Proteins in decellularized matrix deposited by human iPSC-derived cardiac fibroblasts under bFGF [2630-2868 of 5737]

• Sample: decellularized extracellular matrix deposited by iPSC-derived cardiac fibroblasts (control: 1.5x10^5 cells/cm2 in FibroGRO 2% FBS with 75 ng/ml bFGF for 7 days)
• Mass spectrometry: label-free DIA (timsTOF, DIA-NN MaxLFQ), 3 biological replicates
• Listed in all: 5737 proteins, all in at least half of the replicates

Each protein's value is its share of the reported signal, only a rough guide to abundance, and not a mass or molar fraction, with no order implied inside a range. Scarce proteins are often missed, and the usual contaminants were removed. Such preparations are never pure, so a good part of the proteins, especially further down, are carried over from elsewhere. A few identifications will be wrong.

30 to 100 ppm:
symbol	accession	protein name
ADM	P35318	Pro-adrenomedullin
ADPGK	Q9BRR6	ADP-dependent glucokinase
ANKFY1	Q9P2R3	Rabankyrin-5
APOL2	Q9BQE5	Apolipoprotein L2
APOOL	Q6UXV4	MICOS complex subunit MIC27
ARHGAP10	A1A4S6	Rho GTPase-activating protein 10
ASMTL	O95671	Probable bifunctional dTTP/UTP pyrophosphatase/methyltransferase protein
ASPN	Q9BXN1	Asporin
AVEN	Q9NQS1	Cell death regulator Aven
BCAT1	P54687	Branched-chain-amino-acid aminotransferase, cytosolic
CCDC50	Q8IVM0	Coiled-coil domain-containing protein 50
CDC73	Q6P1J9	Parafibromin
CLASP2	O75122	CLIP-associating protein 2
COL11A1	P12107	Collagen alpha-1(XI) chain
COMMD6	Q7Z4G1	COMM domain-containing protein 6
COPS8	Q99627	COP9 signalosome complex subunit 8
CORO1A	P31146	Coronin-1A
CSGALNACT2	Q8N6G5	Chondroitin sulfate N-acetylgalactosaminyltransferase 2
CSNK1G2/CSNK1G1/CSNK1G3	P78368	Casein kinase I isoform gamma-2
CTBP2	P56545	C-terminal-binding protein 2
DCTN5	Q9BTE1	Dynactin subunit 5
DDX42	Q86XP3	ATP-dependent RNA helicase DDX42
DENR	O43583	Density-regulated protein
DIDO1	Q9BTC0	Death-inducer obliterator 1
EXOC5	O00471	Exocyst complex component 5
FAHD2A	Q96GK7	Oxaloacetate tautomerase FAHD2A, mitochondrial
FAP	Q12884	Prolyl endopeptidase FAP
FKBP15	Q5T1M5	FK506-binding protein 15
GBE1	Q04446	1,4-alpha-glucan-branching enzyme
GTF3C4	Q9UKN8	General transcription factor 3C polypeptide 4
INTS5	Q6P9B9	Integrator complex subunit 5
IST1	P53990	IST1 homolog
ITPA	Q9BY32	Inosine triphosphate pyrophosphatase
LAMTOR2	Q9Y2Q5	Ragulator complex protein LAMTOR2
MADD	Q8WXG6	MAP kinase-activating death domain protein
MAN1A1	P33908	Mannosyl-oligosaccharide 1,2-alpha-mannosidase IA
MAN1B1	Q9UKM7	Endoplasmic reticulum mannosyl-oligosaccharide 1,2-alpha-mannosidase
MGLL	Q99685	Monoglyceride lipase
MRPL20	Q9BYC9	Large ribosomal subunit protein bL20m
MRPL3	P09001	Large ribosomal subunit protein uL3m
MTFR1L	Q9H019	Mitochondrial fission regulator 1-like
MTMR2	Q13614	Phosphatidylinositol-3,5-bisphosphate 3-phosphatase MTMR2
NAMPT	P43490	Nicotinamide phosphoribosyltransferase
NAT14	Q8WUY8	Probable N-acetyltransferase 14
NBAS	A2RRP1	NBAS subunit of NRZ tethering complex
NEDD4L	Q96PU5	E3 ubiquitin-protein ligase NEDD4-like
NIPBL	Q6KC79	Nipped-B-like protein
NOL8	Q76FK4	Nucleolar protein 8
NOSIP	Q9Y314	Nitric oxide synthase-interacting protein
NPEPL1	Q8NDH3	Probable aminopeptidase NPEPL1
NUMBL	Q9Y6R0	Numb-like protein
P3H4	Q92791	Endoplasmic reticulum protein SC65
PBRM1	Q86U86	Protein polybromo-1
PCYT1A	P49585	Choline-phosphate cytidylyltransferase A
PFDN5	Q99471	Prefoldin subunit 5
PGM1	P36871	Phosphoglucomutase-1
PLEKHA5	Q9HAU0	Pleckstrin homology domain-containing family A member 5
PLPP3	O14495	Phospholipid phosphatase 3
PMM2	O15305	Phosphomannomutase 2
POR	P16435	NADPH--cytochrome P450 reductase
PPIP5K2	O43314	Inositol hexakisphosphate and diphosphoinositol-pentakisphosphate kinase 2
PRPSAP2	O60256	Phosphoribosyl pyrophosphate synthase-associated protein 2
PRXL2A	Q9BRX8	Peroxiredoxin-like 2A
PTBP3	O95758	Polypyrimidine tract-binding protein 3
PTGS1	P23219	Prostaglandin G/H synthase 1
PTPN11	Q06124	Tyrosine-protein phosphatase non-receptor type 11
PTPN14	Q15678	Tyrosine-protein phosphatase non-receptor type 14
RAB1A	P62820	Ras-related protein Rab-1A
RAPGEF1	Q13905	Rap guanine nucleotide exchange factor 1
RBPJ	Q06330	Recombining binding protein suppressor of hairless
RIC8A	Q9NPQ8	Chaperone Ric-8A
SACM1L	Q9NTJ5	Phosphatidylinositol-3-phosphatase SAC1
SELENOH	Q8IZQ5	Selenoprotein H
SH3BGRL3	Q9H299	SH3 domain-binding glutamic acid-rich-like protein 3
SNX8	Q9Y5X2	Sorting nexin-8
SORBS3	O60504	Vinexin
SPTLC2	O15270	Serine palmitoyltransferase 2
SUCLA2	Q9P2R7	Succinate--CoA ligase [ADP-forming] subunit beta, mitochondrial
TAF9/TAF9B	Q16594	Transcription initiation factor TFIID subunit 9
TASOR	Q9UK61	Protein TASOR
TMOD2	Q9NZR1	Tropomodulin-2
TRAPPC3	O43617	Trafficking protein particle complex subunit 3
TRIP6	Q15654	Thyroid receptor-interacting protein 6
UBXN1	Q04323	UBX domain-containing protein 1
UVRAG	Q9P2Y5	UV radiation resistance-associated gene protein
VIPAS39	Q9H9C1	Spermatogenesis-defective protein 39 homolog
WDR11	Q9BZH6	WD repeat-containing protein 11
YIF1A	O95070	Protein YIF1A
YLPM1	P49750	YLP motif-containing protein 1
ZC3H11A	O75152	Zinc finger CCCH domain-containing protein 11A
ZCCHC3	Q9NUD5	Zinc finger CCHC domain-containing protein 3

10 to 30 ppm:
gene	protein id	name
ACADM	P11310	Medium-chain specific acyl-CoA dehydrogenase, mitochondrial
AKR1A1	P14550	Aldo-keto reductase family 1 member A1
APOO	Q9BUR5	MICOS complex subunit MIC26
ARMC10	Q8N2F6	Armadillo repeat-containing protein 10
ASAP1	Q9ULH1	Arf-GAP with SH3 domain, ANK repeat and PH domain-containing protein 1
ATG7	O95352	Ubiquitin-like modifier-activating enzyme ATG7
BIN3	Q9NQY0	Bridging integrator 3
BPNT2	Q9NX62	Golgi-resident adenosine 3',5'-bisphosphate 3'-phosphatase
BRD7	Q9NPI1	Bromodomain-containing protein 7
C5orf24	Q7Z6I8	UPF0461 protein C5orf24
CBX1	P83916	Chromobox protein homolog 1
CCL20	P78556	C-C motif chemokine 20
CDH13	P55290	Cadherin-13
CENPL	Q8N0S6	Centromere protein L
CHD3	Q12873	Chromodomain-helicase-DNA-binding protein 3
CHERP	Q8IWX8	Calcium homeostasis endoplasmic reticulum protein
CLPTM1L	Q96KA5	Lipid scramblase CLPTM1L
COG4	Q9H9E3	Conserved oligomeric Golgi complex subunit 4
COPS6	Q7L5N1	COP9 signalosome complex subunit 6
CP	P00450	Ceruloplasmin
CPSF3	Q9UKF6	Cleavage and polyadenylation specificity factor subunit 3
DCHS1	Q96JQ0	Protocadherin-16
DHODH	Q02127	Dihydroorotate dehydrogenase (quinone), mitochondrial
DHX57	Q6P158	Putative ATP-dependent RNA helicase DHX57
DR1	Q01658	Protein Dr1
EEFSEC	P57772	Selenocysteine-specific elongation factor
EFR3A	Q14156	Protein EFR3 homolog A
EHD3	Q9NZN3	EH domain-containing protein 3
EIF2B2	P49770	Translation initiation factor eIF2B subunit beta
EIF2B3	Q9NR50	Translation initiation factor eIF2B subunit gamma
EIF2B5	Q13144	Translation initiation factor eIF2B subunit epsilon
EIF4E2	O60573	Eukaryotic translation initiation factor 4E type 2
ELN	P15502	Elastin
EMC10	Q5UCC4	ER membrane protein complex subunit 10
ENSA	O43768	Alpha-endosulfine
ERBIN	Q96RT1	Erbin
ERLEC1	Q96DZ1	Endoplasmic reticulum lectin 1
EXT1	Q16394	Exostosin-1
FAM50A	Q14320	Protein FAM50A
FBLN5	Q9UBX5	Fibulin-5
FITM2	Q8N6M3	Acyl-coenzyme A diphosphatase FITM2
FRMD6	Q96NE9	FERM domain-containing protein 6
GEMIN5	Q8TEQ6	Gem-associated protein 5
GK	P32189	Glycerol kinase
GMPR2	Q9P2T1	GMP reductase 2
GNL3L	Q9NVN8	Guanine nucleotide-binding protein-like 3-like protein
GOSR2	O14653	Golgi SNAP receptor complex member 2
GPX7	Q96SL4	Glutathione peroxidase 7
GRWD1	Q9BQ67	Glutamate-rich WD repeat-containing protein 1
GTPBP1	O00178	GTP-binding protein 1
GTPBP6	O43824	Putative GTP-binding protein 6
HCCS	P53701	Holocytochrome c-type synthase
HDGFL2	Q7Z4V5	Hepatoma-derived growth factor-related protein 2
HLA-C	P10321	HLA class I histocompatibility antigen, C alpha chain
IFT172	Q9UG01	Intraflagellar transport protein 172 homolog
IGFBP2	P18065	Insulin-like growth factor-binding protein 2
ILKAP	Q9H0C8	Integrin-linked kinase-associated serine/threonine phosphatase 2C
INTS10	Q9NVR2	Integrator complex subunit 10
IPO9	Q96P70	Importin-9
IRF2BPL	Q9H1B7	Probable E3 ubiquitin-protein ligase IRF2BPL
ISY1	Q9ULR0	Pre-mRNA-splicing factor ISY1 homolog
KIF23	Q02241	Kinesin-like protein KIF23
LAMA3	Q16787	Laminin subunit alpha-3
LANCL2	Q9NS86	LanC-like protein 2
LDAH	Q9H6V9	Lipid droplet-associated hydrolase
LDLR	P01130	Low-density lipoprotein receptor
LLGL1	Q15334	Lethal(2) giant larvae protein homolog 1
LONP1	P36776	Lon protease homolog, mitochondrial
LRRC8A	Q8IWT6	Volume-regulated anion channel subunit LRRC8A
LSG1	Q9H089	Large subunit GTPase 1 homolog
LSM14A	Q8ND56	Protein LSM14 homolog A
LSM2	Q9Y333	U6 snRNA-associated Sm-like protein LSm2
LYPLA2	O95372	Acyl-protein thioesterase 2
MBD2	Q9UBB5	Methyl-CpG-binding domain protein 2
MCM2	P49736	DNA replication licensing factor MCM2
MCRIP1	C9JLW8	Mapk-regulated corepressor-interacting protein 1
MCU	Q8NE86	Calcium uniporter protein, mitochondrial
MED1	Q15648	Mediator of RNA polymerase II transcription subunit 1
MRGBP	Q9NV56	MRG/MORF4L-binding protein
MRPS30	Q9NP92	Large ribosomal subunit protein mL65
MRPS9	P82933	Small ribosomal subunit protein uS9m
MSH6	P52701	DNA mismatch repair protein Msh6
MVK	Q03426	Mevalonate kinase
MXRA8	Q9BRK3	Matrix remodeling-associated protein 8
MYO1D	O94832	Unconventional myosin-Id
MZT2B	Q6NZ67	Mitotic-spindle organizing protein 2B
NELFE	P18615	Negative elongation factor E
NMD3	Q96D46	60S ribosomal export protein NMD3
NOL4L	Q96MY1	Nucleolar protein 4-like
NSMCE2	Q96MF7	E3 SUMO-protein ligase NSE2
NUP42	O15504	Nucleoporin NUP42
OSBPL9	Q96SU4	Oxysterol-binding protein-related protein 9
OTUB1	Q96FW1	Ubiquitin thioesterase OTUB1
PAM16	Q9Y3D7	Mitochondrial import inner membrane translocase subunit TIM16
PBXIP1	Q96AQ6	Pre-B-cell leukemia transcription factor-interacting protein 1
PI4KA	P42356	Phosphatidylinositol 4-kinase alpha
PIGG	Q5H8A4	GPI ethanolamine phosphate transferase 2, catalytic subunit
PITPNB	P48739	Phosphatidylinositol transfer protein beta isoform
PLTP	P55058	Phospholipid transfer protein
PLXNA1	Q9UIW2	Plexin-A1
PML	P29590	Protein PML
PODN	Q7Z5L7	Podocan
POLDIP2	Q9Y2S7	Polymerase delta-interacting protein 2
POTEKP	Q9BYX7	Putative beta-actin-like protein 3
POU2F1	P14859	POU domain, class 2, transcription factor 1
PPP2R5D	Q14738	Serine/threonine-protein phosphatase 2A 56 kDa regulatory subunit delta isoform
PPP3CA	Q08209	Protein phosphatase 3 catalytic subunit alpha
PRKACA/PRKACB	P17612	cAMP-dependent protein kinase catalytic subunit alpha
PTK2	Q05397	Focal adhesion kinase 1
QSOX2	Q6ZRP7	Sulfhydryl oxidase 2
RAB12	Q6IQ22	Ras-related protein Rab-12
RAB3B	P20337	Ras-related protein Rab-3B
RBIS	Q8N0T1	Ribosomal biogenesis factor
RBM15B	Q8NDT2	Putative RNA-binding protein 15B
RDH14	Q9HBH5	Retinol dehydrogenase 14
RFC1	P35251	Replication factor C subunit 1
RFC3	P40938	Replication factor C subunit 3
RFT1	Q96AA3	Man(5)GlcNAc(2)-PP-dolichol translocation protein RFT1
RNF40	O75150	E3 ubiquitin-protein ligase BRE1B
SCFD2	Q8WU76	Sec1 family domain-containing protein 2
SELENON	Q9NZV5	Selenoprotein N
SLAIN2	Q9P270	SLAIN motif-containing protein 2
SLC26A2	P50443	Sulfate transporter
SLC30A7	Q8NEW0	Zinc transporter 7
SLC67A1	Q96BI1	Solute carrier family 67 member A1
SOD2	P04179	Superoxide dismutase [Mn], mitochondrial
STK39	Q9UEW8	STE20/SPS1-related proline-alanine-rich protein kinase
STX7	O15400	Syntaxin-7
TGFBR2	P37173	TGF-beta receptor type-2
THBS4	P35443	Thrombospondin-4
TIAL1	Q01085	Nucleolysin TIAR
TIMM17B	O60830	Mitochondrial import inner membrane translocase subunit Tim17-B
TNFAIP2	Q03169	Tumor necrosis factor alpha-induced protein 2
TOR1B	O14657	Torsin-1B
TOX4	O94842	TOX high mobility group box family member 4
TRIM3	O75382	Tripartite motif-containing protein 3
TSFM	P43897	Elongation factor Ts, mitochondrial
UHRF2	Q96PU4	E3 ubiquitin-protein ligase UHRF2
UXT	Q9UBK9	Protein UXT
VPS26C	O14972	Vacuolar protein sorting-associated protein 26C
VPS39	Q96JC1	Vam6/Vps39-like protein
VPS4B	O75351	Vacuolar protein sorting-associated protein 4B
VPS51	Q9UID3	Vacuolar protein sorting-associated protein 51 homolog
WDR37	Q9Y2I8	WD repeat-containing protein 37
XPO7	Q9UIA9	Exportin-7
YTHDC2	Q9H6S0	3'-5' RNA helicase YTHDC2
ZCCHC8	Q6NZY4	Zinc finger CCHC domain-containing protein 8
ZNF346	Q9UL40	Zinc finger protein 346